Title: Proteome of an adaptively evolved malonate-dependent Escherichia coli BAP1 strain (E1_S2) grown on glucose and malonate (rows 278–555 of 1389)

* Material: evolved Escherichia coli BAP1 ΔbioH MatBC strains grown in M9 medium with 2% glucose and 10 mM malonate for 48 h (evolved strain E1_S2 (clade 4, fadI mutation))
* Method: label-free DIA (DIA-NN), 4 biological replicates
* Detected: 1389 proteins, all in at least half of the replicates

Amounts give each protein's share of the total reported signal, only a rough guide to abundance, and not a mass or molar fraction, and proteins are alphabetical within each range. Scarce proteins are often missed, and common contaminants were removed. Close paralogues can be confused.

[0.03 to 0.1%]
* Biotin carboxyl carrier protein of acetyl-CoA carboxylase (accB) [P0ABD8]
* Biotin carboxylase (accC) [P24182]
* Isocitrate lyase (aceA) [P0A9G6]
* Aconitate hydratase A (acnA) [P25516]
* Multidrug efflux pump subunit AcrA (acrA) [P0AE06]
* Acetyl-coenzyme A synthetase (acs) [P27550]
* Probable acrylyl-CoA reductase AcuI (acuI) [P26646]
* Lipopolysaccharide core heptose(II)-phosphate phosphatase (ais) [P45565]
* AMP nucleosidase (amn) [P0AE12]
* Adenine phosphoribosyltransferase (apt) [P69503]
* N-acetyl-gamma-glutamyl-phosphate reductase (argC) [P11446]
* Acetylornithine/succinyldiaminopimelate aminotransferase (argD) [P18335]
* Acetylornithine deacetylase (argE) [P23908]
* Arginine--tRNA ligase (argS) [P11875]
* UDP-4-amino-4-deoxy-L-arabinose--oxoglutarate aminotransferase (arnB) [P77690]
* Chorismate synthase (aroC) [P12008]
* Shikimate kinase 1 (aroK) [P0A6D7]
* Putative ABC transporter arginine-binding protein 2 (artI) [P30859]
* Aspartate--ammonia ligase (asnA) [P00963]
* Succinylornithine transaminase (astC) [P77581]
* ATP synthase epsilon chain (atpC) [P0A6E6]
* ATP synthase subunit c (atpE) [P68699]
* Outer membrane protein assembly factor BamB (bamB) [P77774]
* Transcriptional regulatory protein BasR (basR) [P30843]
* Peroxiredoxin Bcp (bcp) [P0AE52]
* 6-phospho-beta-glucosidase BglA (bglA) [Q46829]
* ATP-dependent Clp protease proteolytic subunit (clpP) [P0A6G7]
* ATP-dependent Clp protease ATP-binding subunit ClpX (clpX) [P0A6H1]
* Chaperedoxin (cnoX) [P77395]
* Copper-exporting P-type ATPase (copA) [Q59385]
* Transcriptional regulatory protein CpxR (cpxR) [P0AE88]
* Cation efflux system protein CusB (cusB) [P77239]
* Cation efflux system protein CusC (cusC) [P77211]
* Sulfate adenylyltransferase subunit 1 (cysN) [P23845]
* Cysteine--tRNA ligase (cysS) [P21888]
* D-alanyl-D-alanine carboxypeptidase DacA (dacA) [P0AEB2]
* 4-hydroxy-tetrahydrodipicolinate synthase (dapA) [P0A6L2]
* 4-hydroxy-tetrahydrodipicolinate reductase (dapB) [P04036]
* ATP-dependent RNA helicase DeaD (deaD) [P0A9P6]
* Thymidine phosphorylase (deoA) [P07650]
* Phosphopentomutase (deoB) [P0A6K6]
* Deoxyribose-phosphate aldolase (deoC) [P0A6L0]
* Purine nucleoside phosphorylase DeoD-type (deoD) [P0ABP8]
* RNA polymerase-binding transcription factor DksA (dksA) [P0ABS1]
* Quinone-dependent D-lactate dehydrogenase (dld) [P06149]
* Outer membrane lipoprotein DolP (dolP) [P64596]
* Thiol:disulfide interchange protein DsbA (dsbA) [P0AEG4]
* KHG/KDPG aldolase (eda) [P0A955]
* Iron uptake system component EfeO (efeO) [P0AB24]
* Elongation factor P (efp) [P0A6N4]
* Enterobactin synthase component F (entF) [P11454]
* Malonyl CoA-acyl carrier protein transacylase (fabD) [P0AAI9]
* Beta-ketoacyl-[acyl-carrier-protein] synthase III (fabH) [P0A6R0]
* Signal recognition particle protein (ffh) [P0AGD7]
* GTP cyclohydrolase 1 (folE) [P0A6T5]
* Signal recognition particle receptor FtsY (ftsY) [P10121]
* Ferric uptake regulation protein (fur) [P0A9A9]
* UTP--glucose-1-phosphate uridylyltransferase (galU) [P0AEP3]
* PTS system galactitol-specific EIIA component (gatA) [P69828]
* Glyoxylate/hydroxypyruvate reductase A (ghrA) [P75913]
* Glyoxylate/hydroxypyruvate reductase B (ghrB) [P37666]
* Glycerol dehydrogenase (gldA) [P0A9S5]
* Glucose-1-phosphate adenylyltransferase (glgC) [P0A6V1]
* Glucokinase (glk) [P0A6V8]
* Phosphoglucosamine mutase (glmM) [P31120]
* Bifunctional protein GlmU (glmU) [P0ACC7]
* Transcriptional regulatory protein GlrR (glrR) [P0AFU4]
* Glycine--tRNA ligase alpha subunit (glyQ) [P00960]
* Phosphoheptose isomerase (gmhA) [P63224]
* Glutaredoxin 4 (grxD) [P0AC69]
* Glutathione synthetase (gshB) [P04425]
* Bifunctional glutathionylspermidine synthetase/amidase (gss) [P0AES0]
* Glutathione S-transferase GstA (gstA) [P0A9D2]
* Glutathione S-transferase GstB (gstB) [P0ACA7]
* GMP reductase (guaC) [P60560]
* Hydroxycarboxylate dehydrogenase B (hcxB) [P30178]
* Delta-aminolevulinic acid dehydratase (hemB) [P0ACB2]
* Protein HemX (hemX) [P09127]
* Modulator of FtsH protease HflC (hflC) [P0ABC3]
* Modulator of FtsH protease HflK (hflK) [P0ABC7]
* 1-(5-phosphoribosyl)-5-[(5-phosphoribosylamino)methylideneamino] imidazole-4-carboxamide isomerase (hisA) [P10371]
* Histidinol-phosphate aminotransferase (hisC) [P06986]
* Histidinol dehydrogenase (hisD) [P06988]
* Imidazole glycerol phosphate synthase subunit HisF (hisF) [P60664]
* Imidazole glycerol phosphate synthase subunit HisH (hisH) [P60595]
* Histidine-binding periplasmic protein (hisJ) [P0AEU0]
* Ribosome hibernation promoting factor (hpf) [P0AFX0]
* 33 kDa chaperonin (hslO) [P0A6Y5]
* Hexitol phosphatase A (hxpA) [P77625]
* Integration host factor subunit beta (ihfB) [P0A6Y1]
* Acetolactate synthase isozyme 1 large subunit (ilvB) [P08142]
* Acetolactate synthase isozyme 3 small subunit (ilvH) [P00894]
* Acetolactate synthase isozyme 3 large subunit (ilvI) [P00893]
* Translation initiation factor IF-3 (infC) [P0A707]
* Iron-sulfur cluster assembly scaffold protein IscU (iscU) [P0ACD4]
* 4-hydroxy-3-methylbut-2-en-1-yl diphosphate synthase (flavodoxin) (ispG) [P62620]
* 2-amino-3-ketobutyrate coenzyme A ligase (kbl) [P0AB77]
* 2-dehydro-3-deoxyphosphooctonate aldolase (kdsA) [P0A715]
* 3-deoxy-manno-octulosonate cytidylyltransferase (kdsB) [P04951]
* Elongation factor 4 (lepA) [P60785]
* 2-isopropylmalate synthase (leuA) [P09151]
* 3-isopropylmalate dehydrogenase (leuB) [P30125]
* 3-isopropylmalate dehydratase large subunit (leuC) [P0A6A6]
* Lysine--tRNA ligase, heat inducible (lysU) [P0A8N5]
* NADP-dependent malic enzyme (maeB) [P76558]
* Maltose/maltodextrin import ATP-binding protein MalK (malK) [P68187]
* Methionine aminopeptidase (map) [P0AE18]
* Glucans biosynthesis protein G (mdoG) [P33136]
* Cystathionine gamma-synthase (metB) [P00935]
* Cystathionine beta-lyase MetC (metC) [P06721]
* Methionine import ATP-binding protein MetN (metN) [P30750]
* Transcription-repair-coupling factor (mfd) [P30958]
* Intermembrane phospholipid transport system binding protein MlaC (mlaC) [P0ADV7]
* Small-conductance mechanosensitive channel (mscS) [P0C0S1]
* PTS system mannitol-specific EIICBA component (mtlA) [P00550]
* 5'-methylthioadenosine/S-adenosylhomocysteine nucleosidase (mtnN) [P0AF12]
* UDP-N-acetylglucosamine 1-carboxyvinyltransferase (murA) [P0A749]
* UDP-N-acetylmuramoyl-L-alanyl-D-glutamate--2,6-diaminopimelate ligase (murE) [P22188]
* L-aspartate oxidase (nadB) [P10902]
* Respiratory nitrate reductase 1 alpha chain (narG) [P09152]
* Nitrate/nitrite response regulator protein NarL (narL) [P0AF28]
* Nucleoside diphosphate kinase (ndk) [P0A763]
* Fe/S biogenesis protein NfuA (nfuA) [P63020]
* Ribonucleoside-diphosphate reductase 1 subunit alpha (nrdA) [P00452]
* NADH-quinone oxidoreductase subunit B (nuoB) [P0AFC7]
* NADH-quinone oxidoreductase subunit F (nuoF) [P31979]
* DNA-binding dual transcriptional regulator OmpR (ompR) [P0AA16]
* Outer membrane protein X (ompX) [P0A917]
* Peptidoglycan-associated lipoprotein (pal) [P0A912]
* Erythronate-4-phosphate dehydrogenase (pdxB) [P05459]
* Pyridoxine/pyridoxamine 5'-phosphate oxidase (pdxH) [P0AFI7]
* Xaa-Pro dipeptidase (pepQ) [P21165]
* ATP-dependent 6-phosphofructokinase isozyme 2 (pfkB) [P06999]
* Phenylalanine--tRNA ligase alpha subunit (pheS) [P08312]
* Metalloprotease PmbA (pmbA) [P0AFK0]
* NAD(P) transhydrogenase subunit beta (pntB) [P0AB67]
* DNA polymerase I (polA) [P00582]
* Spermidine/putrescine-binding periplasmic protein (potD) [P0AFK9]
* Peptidyl-prolyl cis-trans isomerase B (ppiB) [P23869]
* Pyrimidine/purine nucleotide 5'-monophosphate nucleosidase (ppnN) [P0ADR8]
* Phosphoenolpyruvate synthase (ppsA) [P23538]
* Gamma-glutamyl phosphate reductase (proA) [P07004]
* Phosphatidylserine decarboxylase proenzyme (psd) [P0A8K1]
* Phage shock protein A (pspA) [P0AFM6]
* N5-carboxyaminoimidazole ribonucleotide synthase (purK) [P09029]
* Quinone oxidoreductase 1 (qorA) [P28304]
* RNase adapter protein RapZ (rapZ) [P0A894]
* Protein RecA (recA) [P0A7G6]
* ATP-dependent RNA helicase RhlB (rhlB) [P0A8J8]
* 2-iminobutanoate/2-iminopropanoate deaminase (ridA) [P0AF93]
* Exoribonuclease 2 (rnb) [P30850]
* Cytoskeleton protein RodZ (rodZ) [P27434]
* Ribulose-phosphate 3-epimerase (rpe) [P0AG07]
* Ribose-5-phosphate isomerase A (rpiA) [P0A7Z0]
* Large ribosomal subunit protein bL27 (rpmA) [P0A7L8]
* Large ribosomal subunit protein bL28 (rpmB) [P0A7M2]
* Large ribosomal subunit protein uL29 (rpmC) [P0A7M6]
* Large ribosomal subunit protein uL30 (rpmD) [P0AG51]
* RNA polymerase sigma factor RpoD (rpoD) [P00579]
* DNA-directed RNA polymerase subunit omega (rpoZ) [P0A800]
* Small ribosomal subunit protein uS12 (rpsL) [P0A7S3]
* Small ribosomal subunit protein uS15 (rpsO) [P0ADZ4]
* Small ribosomal subunit protein uS17 (rpsQ) [P0AG63]
* Small ribosomal subunit protein bS18 (rpsR) [P0A7T7]
* Small ribosomal subunit protein uS19 (rpsS) [P0A7U3]
* Small ribosomal subunit protein bS20 (rpsT) [P0A7U7]
* Small ribosomal subunit protein bS21 (rpsU) [P68679]
* Regulator of ribonuclease activity A (rraA) [P0A8R0]
* Protein-export protein SecB (secB) [P0AG86]
* Selenide, water dikinase (selD) [P16456]
* Outer membrane protein Slp (slp) [P37194]
* N-methyl-L-tryptophan oxidase (solA) [P40874]
* Biosynthetic arginine decarboxylase (speA) [P21170]
* Single-stranded DNA-binding protein (ssb) [P0AGE0]
* Chaperone SurA (surA) [P0ABZ6]
* Protein tas (tas) [P0A9T4]
* L-threonine 3-dehydrogenase (tdh) [P07913]
* Metalloprotease TldD (tldD) [P0AGG8]
* Tol-Pal system protein TolB (tolB) [P0A855]
* DNA topoisomerase 1 (topA) [P06612]
* Tryptophan biosynthesis protein TrpCF (trpC) [P00909]
* Anthranilate synthase component 1 (trpE) [P00895]
* Bifunctional protein TrpGD (trpGD) [P00904]
* Thioredoxin 1 (trxA) [P0AA25]
* Thioredoxin reductase (trxB) [P0A9P4]
* Uridine phosphorylase (udp) [P12758]
* Uracil phosphoribosyltransferase (upp) [P0A8F0]
* Universal stress protein E (uspE) [P0AAC0]
* UPF0325 protein YaeH (yaeH) [P62768]
* Inner membrane protein YagU (yagU) [P0AAA1]
* Sec translocon accessory complex subunit YajC (yajC) [P0ADZ7]
* Nucleoid-associated protein YbaB (ybaB) [P0A8B5]
* Uncharacterized protein YbiB (ybiB) [P30177]
* Probable ATP-binding protein YbiT (ybiT) [P0A9U3]
* Uncharacterized metal-dependent hydrolase YcfH (ycfH) [P0AFQ7]
* UPF0227 protein YcfP (ycfP) [P0A8E1]
* Ribosome-binding ATPase YchF (ychF) [P0ABU2]
* Uncharacterized oxidoreductase YciK (yciK) [P31808]
* Protein YdgA (ydgA) [P77804]
* Protein YdgH (ydgH) [P76177]
* Uncharacterized oxidoreductase YdgJ (ydgJ) [P77376]
* D-2-hydroxyglutarate dehydrogenase (ydiJ) [P77748]
* Putative NAD(P)H nitroreductase YdjA (ydjA) [P0ACY1]
* Protein YeeZ (yeeZ) [P0AD12]
* UPF0381 protein YfcZ (yfcZ) [P0AD33]
* Uncharacterized tRNA/rRNA methyltransferase YfiF (yfiF) [P0AGJ5]
* tRNA-modifying protein YgfZ (ygfZ) [P0ADE8]
* Probable Fe(2+)-trafficking protein (yggX) [P0A8P3]
* Probable quinol monooxygenase YgiN (ygiN) [P0ADU2]
* Protein YhjJ (yhjJ) [P37648]
* Uncharacterized protein YibN (yibN) [P0AG27]
* Sugar phosphatase YidA (yidA) [P0A8Y5]
* Membrane protein insertase YidC (yidC) [P25714]
* Pyridoxal phosphate phosphatase YigL (yigL) [P27848]
* Protein YihD (yihD) [P0ADP9]
* UPF0301 protein YqgE (yqgE) [P0A8W5]
* NADPH-dependent aldehyde reductase YqhD (yqhD) [Q46856]
* Protein YrdA (yrdA) [P0A9W9]
* Z-ring associated protein G (zapG) [P0ADW3]
* Glucose-6-phosphate 1-dehydrogenase (zwf) [P0AC53]

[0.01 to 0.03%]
* Multidrug efflux pump subunit AcrB (acrB) [P31224]
* Lactaldehyde dehydrogenase (aldA) [P25553]
* Betaine aldehyde dehydrogenase (betB) [P17445]
* Adenosylmethionine-8-amino-7-oxononanoate aminotransferase (bioA) [P12995]
* 8-amino-7-oxononanoate synthase (bioF) [P12998]
* Sulfate adenylyltransferase subunit 2 (cysD) [P21156]
* D-alanyl-D-alanine carboxypeptidase DacC (dacC) [P08506]
* Periplasmic pH-dependent serine endoprotease DegQ (degQ) [P39099]
* GTPase Der (der) [P0A6P5]
* Chaperone protein DnaJ (dnaJ) [P08622]
* 1-deoxy-D-xylulose-5-phosphate synthase (dxs) [P77488]
* 3-hydroxydecanoyl-[acyl-carrier-protein] dehydratase (fabA) [P0A6Q3]
* 3-hydroxyacyl-[acyl-carrier-protein] dehydratase FabZ (fabZ) [P0A6Q6]
* Formate dehydrogenase-O major subunit (fdoG) [P32176]
* Flavodoxin 1 (fldA) [P61949]
* Bifunctional protein FolD (folD) [P24186]
* Multiphosphoryl transfer protein (fruB) [P69811]
* 1,4-alpha-glucan branching enzyme GlgB (glgB) [P07762]
* Glutathione reductase (gor) [P06715]
* Transcription elongation factor GreA (greA) [P0A6W5]
* Glutamate--cysteine ligase (gshA) [P0A6W9]
* Purine nucleoside phosphoramidase (hinT) [P0ACE7]
* Translation initiation factor IF-1 (infA) [P69222]
* 4-hydroxy-3-methylbut-2-enyl diphosphate reductase (ispH) [P62623]
* HTH-type transcriptional regulator KdgR (kdgR) [P76268]
* 3-isopropylmalate dehydratase small subunit (leuD) [P30126]
* Lipopolysaccharide export system ATP-binding protein LptB (lptB) [P0A9V1]
* Diaminopimelate decarboxylase (lysA) [P00861]
* NAD-dependent malic enzyme (maeA) [P26616]
* Peptide methionine sulfoxide reductase MsrA (msrA) [P0A744]
* N-ethylmaleimide reductase (nemA) [P77258]
* Ribonucleoside-diphosphate reductase 1 subunit beta (nrdB) [P69924]
* Pyridoxine 5'-phosphate synthase (pdxJ) [P0A794]
* Nicotinate phosphoribosyltransferase (pncB) [P18133]
* Inorganic pyrophosphatase (ppa) [P0A7A9]
* Polyphosphate kinase (ppk) [P0A7B1]
* Exopolyphosphatase (ppx) [P0AFL6]
* Peptide chain release factor RF2 (prfB) [P07012]
* Glutamate 5-kinase (proB) [P0A7B5]
* RNA chaperone ProQ (proQ) [P45577]
* Multifunctional Ser/Thr-tRNA deacylase ProXp-y (proXp-y) [P64483]
* HTH-type transcriptional repressor PurR (purR) [P0ACP7]
* Formyltetrahydrofolate deformylase (purU) [P37051]
* Aspartate carbamoyltransferase catalytic subunit (pyrB) [P0A786]
* Dihydroorotase (pyrC) [P05020]
* Dihydroorotate dehydrogenase (quinone) (pyrD) [P0A7E1]
* Orotate phosphoribosyltransferase (pyrE) [P0A7E3]
* Small ribosomal subunit protein uS14 (rpsN) [P0AG59]
* Ribosomal RNA small subunit methyltransferase I (rsmI) [P67087]
* ATP-dependent RNA helicase SrmB (srmB) [P21507]
* Soluble pyridine nucleotide transhydrogenase (sthA) [P27306]
* Universal stress protein D (uspD) [P0AAB8]
* Universal stress protein F (uspF) [P37903]
* Probable transcriptional regulatory protein YebC (yebC) [P0A8A0]
* Epimerase family protein YfcH (yfcH) [P77775]
* Uncharacterized protein YiaF (yiaF) [P0ADK0]
* Endoribonuclease YicC (yicC) [P23839]
* HTH-type transcriptional regulator YjdC (yjdC) [P0ACU7]